**Chromatin-bound proteome of DSCC1-disrupted versus parental human induced pluripotent stem cells**

Chromatin was isolated from human induced pluripotent stem cells in which DSCC1 had been disrupted with CRISPR-Cas9 and from the parental line, then profiled by multiplexed quantitative proteomics. DSCC1 is a subunit of the CTF18 clamp-loader complex, which supports acetylation of the cohesin subunit SMC3 during DNA replication and so helps establish sister chromatid cohesion. Its loss causes cohesion defects, micronucleus formation and slowed proliferation.

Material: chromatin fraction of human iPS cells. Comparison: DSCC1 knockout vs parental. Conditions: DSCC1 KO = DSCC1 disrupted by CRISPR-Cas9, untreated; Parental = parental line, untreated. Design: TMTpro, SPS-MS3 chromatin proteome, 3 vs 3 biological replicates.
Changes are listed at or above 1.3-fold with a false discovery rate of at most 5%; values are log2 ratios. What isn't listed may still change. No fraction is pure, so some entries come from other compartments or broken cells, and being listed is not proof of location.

Of 3307 proteins compared, 1 was higher and 2 lower in “DSCC1 KO” than in “Parental”.

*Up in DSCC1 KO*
Gene,Accession,Protein name,Log2 ratio
CDCP1,Q9H5V8,CUB domain-containing protein 1,+1.3

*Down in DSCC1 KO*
Symbol,Protein id,Description,Log2 ratio
PARD3,Q8TEW0,Partitioning defective 3 homolog,-1.6
CCNY,Q8ND76,Cyclin-Y,-1.2

Very few chromatin-associated proteins differ between the two lines: the cell-surface glycoprotein CDCP1 is higher in the DSCC1-disrupted cells, while the polarity scaffold PARD3 and Cyclin-Y are lower. The disrupted cells are one CRISPR-derived line compared with its parent, so differences between clones cannot be fully separated from the effect of DSCC1 loss. The chromatin pellet is a crude fraction.